== PF3D7_0412000, LITAF-like zinc finger protein, putative, Plasmodium falciparum ==

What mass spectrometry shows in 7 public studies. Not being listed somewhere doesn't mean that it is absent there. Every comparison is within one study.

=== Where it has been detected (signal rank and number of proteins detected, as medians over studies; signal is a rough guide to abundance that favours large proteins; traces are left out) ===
• gametocytes  rank 1300 of 4300 (1 study)
• cultured cells  rank 1500 of 3800 (2 studies, 1400 to 1600)
• asexual blood stage (Plasmodium falciparum with Homo sapiens)  rank 2200 of 5900 (1 study)
• cultured cells (Plasmodium falciparum with Homo sapiens)  rank 1700 of 2600 (1 study)

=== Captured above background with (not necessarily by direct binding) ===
• GFP-trap pull-downs from nuclear extract of mixed-stage asexual Plasmodium falciparum 3D7 parasites; PF3D7_1225200-GFP pull-down vs control beads: 3.6-fold (n=4)
• streptavidin pull-downs from asynchronous blood-stage Plasmodium falciparum parasites with endogenously tagged AP4 mu subunit and C-terminally fused miniTurbo; rapalog vs no rapalog (C-terminal miniTurbo): 3-fold (n=2)
• streptavidin pull-downs from Plasmodium falciparum 3D7 blood-stage parasites expressing 2xFKBP-PfVAP and FRB-miniTurbo; rapalog-induced miniTurbo recruitment to PfVAP vs no rapalog: 2-fold (n=3)